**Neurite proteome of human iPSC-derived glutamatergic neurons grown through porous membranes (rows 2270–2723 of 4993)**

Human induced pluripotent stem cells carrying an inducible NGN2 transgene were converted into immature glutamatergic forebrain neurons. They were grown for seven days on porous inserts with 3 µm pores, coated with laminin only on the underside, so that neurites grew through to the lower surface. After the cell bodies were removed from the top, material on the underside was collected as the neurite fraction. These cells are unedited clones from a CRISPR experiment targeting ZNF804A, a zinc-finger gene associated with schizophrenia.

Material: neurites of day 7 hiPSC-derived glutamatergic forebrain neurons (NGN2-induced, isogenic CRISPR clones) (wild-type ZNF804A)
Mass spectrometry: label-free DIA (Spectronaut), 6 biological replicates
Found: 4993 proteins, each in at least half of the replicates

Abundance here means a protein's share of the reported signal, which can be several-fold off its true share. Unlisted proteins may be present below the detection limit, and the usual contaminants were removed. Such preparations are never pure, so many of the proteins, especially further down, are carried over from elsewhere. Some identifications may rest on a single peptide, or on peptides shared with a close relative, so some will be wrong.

gene_name	amount (ppm)	annotated_in
HTT	56	cytoplasm and nucleus
NUP88	56	nucleus and nuclear pore complex
SLC1A4	56	membrane and melanosome
MPDU1	56	membrane
RRM1	56	cytoplasm
SNRPB2	56	nucleus
CAPN7	56	nucleus
DDRGK1	56	endoplasmic reticulum
ADGRL2	55	
CLUH	55	
ABAT	55	mitochondrion
ADGRL3	55	
BOLA2	55	cytoplasm and nucleus
ALDH16A1	55	
NTMT1	55	nucleus
THYN1	55	nucleus
TTC5	55	nucleus and cytoplasm
VPS33B	55	late endosome membrane and lysosome
AGPAT1	55	endoplasmic reticulum
PALM2AKAP2	55	apical cell membrane
C1orf198	55	cytoplasm
ZRANB2	55	nucleus
IPO4	55	cytoplasm and nucleus
CPSF2	55	nucleus
NISCH	55	cell membrane and cytoplasm
NCBP2	55	nucleus and cytoplasm
C2CD5	55	cytoplasmic vesicle membrane and cytoplasm
RAB33A	55	cell membrane
ATG3	55	cytoplasm
MRPS23	55	mitochondrion
MRPL39	55	mitochondrion
PPT1	55	lysosome and secreted
EXOSC8	55	cytoplasm and nucleus
NADSYN1	55	
DIAPH1	55	cell membrane and cell projection
ADPRS	55	nucleus and cytoplasm
DGUOK	54	mitochondrion
SLC44A2	54	cell membrane and mitochondrion
PREB	54	endoplasmic reticulum and nucleus
FAT3	54	membrane
EIF2B4	54	cytoplasm and cytosol
LAMTOR1	54	lysosome and late endosome membrane
MRPL46	54	mitochondrion
CLVS1	54	Golgi and cytoplasmic vesicle
MRPL37	54	mitochondrion
HPCA	54	cytoplasm and cytosol
ISL1	54	nucleus
VPS18	54	late endosome membrane and lysosome
HIBCH	54	mitochondrion
HMOX2	54	microsome membrane and endoplasmic reticulum
COPS3	54	cytoplasm and nucleus
TGS1	54	cytoplasm and nucleus
NARS2	54	mitochondrion
RPS27	54	cytoplasm and nucleus
GCLC	54	
CCS	54	cytoplasm
MAP4K5	54	cytoplasm
STX8	54	membrane
CBS	53	cytoplasm and nucleus
SLC39A10	53	cell membrane and apical cell membrane
VANGL2	53	cell membrane
SMARCB1	53	nucleus
RANBP2	53	nucleus and nuclear pore complex
TTYH3	53	cell membrane
DHX36	53	nucleus and cytoplasm
C11orf68	53	
GNL3	53	nucleus and nucleolus
ISLR2	53	cell membrane
MRPL43	53	mitochondrion
EMC3	53	endoplasmic reticulum
CBL	53	cytoplasm and cell membrane
MRPL22	53	mitochondrion
ACOX1	53	peroxisome
MTREX	53	nucleus and nucleoplasm
ZFYVE1	53	Golgi and endoplasmic reticulum
VPS33A	53	cytoplasmic vesicle and late endosome membrane
LRCH2	53	
ATP6V1G1	53	apical cell membrane
TBCE	53	cytoplasm and cytoskeleton
ITGA11	53	membrane
RPA1	53	nucleus and pml body
ARID1B	53	nucleus
NEK9	53	cytoplasm and nucleus
TSFM	53	mitochondrion
PWP1	53	nucleus and nucleolus
GFPT1	53	
HS1BP3	53	
MCCC2	53	mitochondrion
PCBP4	53	cytoplasm
PQBP1	53	nucleus and cytoplasmic granule
NDUFA2	53	mitochondrion
TXNDC12	52	endoplasmic reticulum
ARMH3	52	Golgi and cytoplasm
ABCF3	52	
CISD2	52	endoplasmic reticulum and mitochondrion
GAK	52	cytoplasm and perinuclear region
TUSC3	52	endoplasmic reticulum
IGF1R	52	cell membrane
HINT2	52	mitochondrion
ATXN2	52	
CD2BP2	52	cytoplasm and nucleus
NEDD8	52	nucleus
ROGDI	52	nucleus and presynapse
NAXD	52	mitochondrion
PPP2R2D	52	cytoplasm
RMDN3	52	mitochondrion and cytoplasm
FMN2	52	cytoplasm and cytoskeleton
ARHGEF7	52	
VTI1B	52	early endosome membrane and late endosome membrane
IK	52	nucleus and nucleoplasm
POLR2E	52	nucleus and nucleolus
RTN1	52	endoplasmic reticulum and Golgi
ARGLU1	52	nucleus and chromosome
ALYREF	52	nucleus and cytoplasm
ETHE1	52	cytoplasm and nucleus
ACAD9	52	mitochondrion
TFCP2	52	nucleus
DYNC1I1	52	cytoplasm and chromosome
CPSF1	52	nucleus and nucleoplasm
RTL8C	51	
PPP4C	51	cytoplasm and nucleus
CRIP2	51	
STAU2	51	cytoplasm and nucleus
EEF1A2	51	endoplasmic reticulum
NMD3	51	cytoplasm and nucleus
CHERP	51	cytoplasm and perinuclear region
LYPLAL1	51	cytoplasm and cytosol
NIPSNAP1	51	mitochondrion
EBF1	51	nucleus
PPP6C	51	mitochondrion and cytoplasm
WIPF2	51	cytoplasm and cytoskeleton
CLPX	51	mitochondrion
RPRD1B	51	nucleus
DNAH8	51	cytoplasm and cytoskeleton
DNAJC5	51	cytoplasm and cytosol
RSL1D1	51	nucleus and nucleolus
CBFB	51	nucleus
NDUFB4	51	mitochondrion
ADAM11	51	presynaptic cell membrane and perikaryon
POLR2C	51	nucleus
GRK2	51	cytoplasm and cell membrane
CDC73	51	nucleus
CADM4	51	membrane
NUP160	51	nucleus and nuclear pore complex
VAMP1	51	cytoplasmic vesicle and secretory vesicle
PODXL	51	apical cell membrane and cell projection
PFDN4	51	nucleus and cytoplasm
PRCC	51	nucleus
CUL1	51	
UBA5	51	cytoplasm and nucleus
SLC30A7	51	Golgi and cytoplasmic vesicle
KIF3A	50	cytoplasm and cytoskeleton
TBC1D17	50	cytoplasmic vesicle and autophagosome
SEC24B	50	cytoplasmic vesicle and copii-coated vesicle membrane
NIF3L1	50	cytoplasm and nucleus
RBBP5	50	nucleus
RBM26	50	
SKIC3	50	cytoplasm and nucleus
CTDP1	50	nucleus and cytoplasm
RTF1	50	nucleus and nucleoplasm
SMARCC1	50	nucleus and cytoplasm
SERINC1	50	endoplasmic reticulum
SQLE	50	microsome membrane and endoplasmic reticulum
RUFY2	50	nucleus
DOCK11	50	
ANP32E	50	cytoplasm and nucleus
MGST3	50	mitochondrion
GDAP1L1	50	
ULK3	50	cytoplasm
FOXRED1	50	mitochondrion
TMED7	50	endoplasmic reticulum and Golgi
SFRP1	50	secreted
USP24	50	
TMEM160	50	mitochondrion
VCPIP1	50	nucleus and cytoplasm
RIMOC1	50	cytoplasm and cytosol
MRPL1	50	mitochondrion
MRPL4	50	mitochondrion
IMPDH1	49	cytoplasm and nucleus
SIPA1L2	49	
RAPH1	49	cell membrane and cell projection
LRRC20	49	
GALNT2	49	Golgi and secreted
PTPRF	49	membrane
WASHC4	49	early endosome
PUDP	49	
SNN	49	mitochondrion
ACOT9	49	mitochondrion
ROR2	49	cell membrane
ANKRD13A	49	cell membrane and late endosome
UNC119B	49	cell projection and cilium
INPP4A	49	early endosome membrane and recycling endosome membrane
WASH3P/WASH2P	49	early endosome and early endosome membrane
PYCR2	49	cytoplasm and mitochondrion
EXOSC2	49	cytoplasm and nucleus
WNK1	49	cytoplasm and nucleus
AP3B1	49	cytoplasmic vesicle and clathrin-coated vesicle membrane
NUP155	49	nucleus and nuclear pore complex
EXOSC6	49	cytoplasm and nucleus
STRBP	48	cytoplasm
PTDSS2	48	endoplasmic reticulum
NUP62	48	nucleus and nuclear pore complex
NUP43	48	chromosome and centromere
NDUFB3	48	mitochondrion
ARL1	48	Golgi and membrane
TSC2	48	lysosome and cytoplasm
MARK2	48	cell membrane and cytoplasm
SLC2A1	48	cell membrane and melanosome
PLXNA3	48	cell membrane
FOXK2	48	nucleus and cytoplasm
MTMR1	48	cell membrane and cytoplasm
MRPS2	48	mitochondrion
PURA	48	nucleus
ASCC3	48	nucleus and cytoplasm
TOMM40	48	mitochondrion
GPX4	48	mitochondrion and cytoplasm
MRPL19	48	mitochondrion
CCDC124	48	cytoplasm and cytoskeleton
FLAD1	48	mitochondrion and cytoplasm
PELO	48	cytoplasm
UBE2R2	48	
MYL6B	48	
U2SURP	48	nucleus
PRPF4	48	nucleus
PPFIA3	47	cytoplasm and cytoplasmic vesicle
MOV10	47	cytoplasm and p-body
GGPS1	47	cytoplasm and perinuclear region
ADRM1	47	cytoplasm and nucleus
SEC23B	47	cytoplasmic vesicle and copii-coated vesicle membrane
PTGR2	47	cytoplasm
UQCC2	47	mitochondrion
GPC1	47	cell membrane and endosome
PCYT1A/PCYT1B	47	cytoplasm and cytosol
PRTFDC1	47	
HNRNPLL	47	
MRPS27	47	cytoplasm and mitochondrion
CYSTM1	47	membrane
TIMM22	47	mitochondrion
ATG4B	47	cytoplasm and cytosol
ATF7IP	47	nucleus
WDR48	47	nucleus and cytoplasm
NDUFA3	47	mitochondrion
RCOR2	47	nucleus
ZFR	47	nucleus and cytoplasm
MXRA7	47	membrane
CHMP6	47	endomembrane system and endosome membrane
DNAJC6	47	cytoplasmic vesicle and clathrin-coated vesicle
ATP6AP2	47	endoplasmic reticulum and lysosome
RAP2C	47	cytoplasm and recycling endosome membrane
LACTB	47	mitochondrion
CHP1	47	nucleus and cytoplasm
FAM162A	47	mitochondrion
RPAP3	47	
PLOD1	47	rough endoplasmic reticulum membrane
HID1	47	cytoplasm and Golgi
CACNB3	47	cytoplasm
NGLY1	47	cytoplasm
OGFR	47	cytoplasm and nucleus
TRAF6	46	cytoplasm and cell cortex
RER1	46	Golgi
GCLM	46	
PCDHGB4	46	cell membrane
DAB2IP	46	cytoplasm and cell membrane
FLII	46	nucleus and cytoplasm
FIBP	46	nucleus and endomembrane system
SPATS2L	46	cytoplasm and nucleus
TMED5	46	endoplasmic reticulum and Golgi
DIP2C	46	
DBI	46	endoplasmic reticulum and Golgi
BCAS2	46	nucleus and nucleolus
AGL	46	cytoplasm
ZFYVE19	46	cytoplasm and cytoskeleton
IDH3B	46	mitochondrion
MEAK7	46	membrane and cytoplasm
XRN2	46	nucleus and nucleolus
MCM3	46	nucleus and chromosome
KCNB2	46	cell membrane and perikaryon
RAB39B	46	cell membrane and cytoplasmic vesicle membrane
LAMA5	46	secreted and extracellular space
PCBD1	46	cytoplasm and nucleus
CRABP2	46	cytoplasm and endoplasmic reticulum
DNAJC7	46	cytoplasm and nucleus
NUP37	46	chromosome and centromere
DNAJA3	46	mitochondrion and cytoplasm
MAPK8IP1	46	cytoplasm and perinuclear region
SVIL	46	cell membrane and cytoplasm
RNF25	45	cytoplasm
LSM2	45	nucleus
DFFA	45	cytoplasm
GYG1	45	cytoplasm and nucleus
SPRYD4	45	
MRPS10	45	mitochondrion
SDHB	45	mitochondrion
AK4	45	mitochondrion
STMN4	45	Golgi and cell projection
MIX23	45	
NDUFA9	45	mitochondrion
RABGGTA	45	
WASHC5	45	cytoplasm and cytosol
PPP1R14B	45	cytoplasm
DDX21	45	nucleus and nucleolus
BRSK1	45	cytoplasm and nucleus
ARFGAP1	45	cytoplasm and Golgi
TAB1	45	cytoplasm and cytosol
ITM2B	45	Golgi and cell membrane
MYO1C	45	cytoplasm and nucleus
SHPK	45	cytoplasm
SV2A	45	presynapse and cytoplasmic vesicle
DDX39A	45	nucleus and cytoplasm
ARMC8	45	nucleus and cytoplasm
SAP30BP	45	nucleus
LRCH1	45	cytoplasm
DRG2	45	nucleus and cytoplasm
CTNNBL1	44	nucleus and cytoplasm
PDE2A	44	cell membrane and mitochondrion
TCF25	44	nucleus and cytoplasm
TRIR	44	
CMIP	44	nucleus and cytoplasm
CRAT	44	endoplasmic reticulum and peroxisome
LARS2	44	mitochondrion
GLYR1	44	nucleus and chromosome
SBF1	44	cytoplasm and perinuclear region
RFC4	44	nucleus
SLC16A1	44	cell membrane and basolateral cell membrane
ALDH1B1	44	mitochondrion
MAPK4	44	cytoplasm and nucleus
VASP	44	cytoplasm and cytoskeleton
CAMK2G	44	sarcoplasmic reticulum membrane
MAD2L1	44	nucleus and chromosome
MMP15	44	membrane
SORT1	44	Golgi and endosome membrane
NDUFS4	44	mitochondrion
SCYL2	44	cytoplasmic vesicle and clathrin-coated vesicle
SLIRP	44	mitochondrion and nucleus
NAV2	44	nucleus
VPS39	44	cytoplasm and lysosome
TAX1BP3	44	cytoplasm and nucleus
SCP2	44	peroxisome and cytoplasm
MRPL21	44	mitochondrion
GOLM1	44	Golgi
MRPL11	44	mitochondrion
VRK1	44	nucleus and cytoplasm
SAFB2	44	cytoplasm and nucleus
PLCD1	44	
CCDC88C	44	cytoplasm and cell junction
SLC27A4	44	endoplasmic reticulum
PDXDC1	44	
NTPCR	44	
RBM15	44	nucleus and nucleoplasm
MEX3A	43	cytoplasm and nucleus
CHMP5	43	cytoplasm and cytosol
MOB2	43	nucleus and cytoplasm
UBAP2	43	nucleus and chromosome
SNW1	43	nucleus
DUSP12	43	nucleus and cytoplasm
TMED4	43	endoplasmic reticulum
DRG1	43	nucleus and cytoplasm
CDK5RAP3	43	endoplasmic reticulum and cytoplasm
UBR5	43	nucleus and cytoplasm
CBARP	43	cytoplasmic vesicle and secretory vesicle
NXF1	43	nucleus and nucleoplasm
KSR1	43	cytoplasm and membrane
AP1S2	43	
THOC3	43	nucleus
XRCC1	43	nucleus and chromosome
FSTL1	43	secreted
GRK5	43	cytoplasm and nucleus
SCG2	43	secreted
ANKMY2	43	cell projection and cilium
PRRC2A	43	cytoplasm and nucleus
PMEL	43	endoplasmic reticulum and Golgi
POGLUT2	43	endoplasmic reticulum
HINT3	43	cytoplasm and nucleus
SPRY4	43	cytoplasm and cell projection
TMEFF1	43	cell membrane
MARK1	43	cell membrane and cytoplasm
CALB1	43	
MCM2	43	nucleus and chromosome
SMC1A	43	nucleus and chromosome
PRKAA1	43	cytoplasm and nucleus
TOMM20	42	mitochondrion
GRPEL1	42	mitochondrion
TSSC4	42	nucleus and cytoplasm
SLC38A1	42	cell membrane
BAZ2B	42	nucleus
ARRB1	42	cytoplasm and nucleus
PDK1	42	mitochondrion
GMDS	42	
ASAP1	42	cytoplasm and membrane
GRAMD1A	42	
AGPS	42	peroxisome
PDCL	42	cell projection and cilium
NDEL1	42	cytoplasm and cytoskeleton
UBXN4	42	endoplasmic reticulum and nucleus
ZNF638	42	nucleus
HERC1	42	membrane and cytoplasm
SNX27	42	early endosome membrane and cytoplasm
DNAJC19	42	mitochondrion
IDH3A	42	mitochondrion
PML	42	nucleus and nucleoplasm
TACO1	42	mitochondrion
BTF3	42	cytoplasm and nucleus
VIRMA	42	nucleus and nucleoplasm
DTX3	42	cytoplasm
HEBP2	42	cytoplasm and mitochondrion
WASF2	41	cytoplasm and cytoskeleton
ABRAXAS2	41	cytoplasm and nucleus
MICALL1	41	recycling endosome membrane and late endosome membrane
RAB21	41	endoplasmic reticulum and Golgi
ZZEF1	41	
POLR1C	41	nucleus and nucleolus
NAGA	41	lysosome
DHX30	41	cytoplasm and mitochondrion
FAM110A	41	cytoplasm and cytoskeleton
RALGAPB	41	
SEMA6D	41	cell membrane and cytoplasm
PIGU	41	endoplasmic reticulum
GTF2F2	41	nucleus
NME3	41	mitochondrion and cytoplasm
TATDN1	41	nucleus
NDUFA8	41	mitochondrion
MTMR2	41	cytoplasm and early endosome membrane
TCHH	41	
HTRA2	41	mitochondrion and endoplasmic reticulum
MTA2	41	nucleus
DYRK1A	41	nucleus
MSANTD2	41	
PEX19	41	cytoplasm and peroxisome
COMMD2	41	cytoplasm
PRCP	41	lysosome
SLITRK1	41	membrane and secreted
ISL2	41	nucleus
TENM3	41	cell membrane and cell projection
ITPK1	41	
IFIT5	41	cell projection and ruffle membrane
EPPK1	41	cytoplasm and cytoskeleton
SPCS3	40	endoplasmic reticulum
FHIP2A	40	
UBL4A	40	cytoplasm and cytosol
LAS1L	40	nucleus and nucleolus
GEMIN5	40	nucleus and nucleoplasm
PEX5L	40	cytoplasm and membrane
SYNRG	40	cytoplasm and Golgi
TRMT112	40	nucleus and nucleoplasm
SNRNP40	40	nucleus
PALS2	40	membrane
STK38	40	nucleus and cytoplasm
EMD	40	nucleus
GLMN	40	
DERA	40	cytoplasm and cytoplasmic granule
KIFAP3	40	
NUDCD2	40	chromosome and centromere
ATCAY	40	cell projection and axon
BOP1	40	nucleus and nucleolus